# SHexCer 18:1;O2/24:0

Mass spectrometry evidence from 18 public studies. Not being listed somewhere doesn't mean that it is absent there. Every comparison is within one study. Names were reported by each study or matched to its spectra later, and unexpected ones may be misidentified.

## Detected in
brain (Mus musculus)	2 studies
blood plasma (Mus musculus)	2 studies
basal ganglia (Mus musculus)	2 studies
cerebellum (Mus musculus)	2 studies
hippocampus (Mus musculus)	2 studies
hypothalamus (Mus musculus)	2 studies
medulla (Mus musculus)	2 studies
midbrain (Mus musculus)	2 studies
pons (Mus musculus)	2 studies
thalamus (Mus musculus)	2 studies
cerebrum (Mus musculus)	2 studies
superior frontal white matter (Homo sapiens)	1 study
superior parietal grey matter (Homo sapiens)	1 study
superior parietal white matter (Homo sapiens)	1 study
hippocampus (Homo sapiens)	1 study
blood plasma (Homo sapiens)	1 study
HEK293 cells (Homo sapiens)	1 study
HT-1080 cells (Homo sapiens)	1 study
microglia (Homo sapiens)	1 study
ear skin (Mus musculus)	1 study
eye (Mus musculus)	1 study
kidney (Mus musculus)	1 study
heart (Mus musculus)	1 study
cortical neurons (Mus musculus)	1 study
cerebral cortex (Mus musculus)	1 study
olfactory bulb (Mus musculus)	1 study
microglia (Mus musculus)	1 study
spinal cord (Mus musculus)	1 study
cortex (Mus musculus)	1 study

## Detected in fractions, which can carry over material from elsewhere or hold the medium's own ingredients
kidney cortex, mitochondria (Rattus norvegicus)	1 study

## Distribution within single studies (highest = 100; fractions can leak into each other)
Mus musculus: medulla 100, pons 92, thalamus 63, cerebellum 58, down to olfactory bulb 16

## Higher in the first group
dnPI3K transgene (homozygous) vs non-transgenic, males [atria of approximately 20-week-old male FVB/N mice]: 6.4x (n=7)

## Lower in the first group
sulfatide deficiency vs control [cerebrum of adult CST fl/fl mice]: 2.2x (n=6)
sulfatide deficiency vs control, both Trem2 knockout [cerebrum of adult CST fl/fl mice]: 2.5x (n=4)
APP knock-in vs no APP knock-in, wild-type Gpr34, 8 months old [FACS-sorted microglia from brains of mice]: 1.5x (n=10)

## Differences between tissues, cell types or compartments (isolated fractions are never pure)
olfactory bulb vs cerebral cortex [brain regions of 92-week-old wild-type C57BL/6N mice]: 1.6x lower (n=15)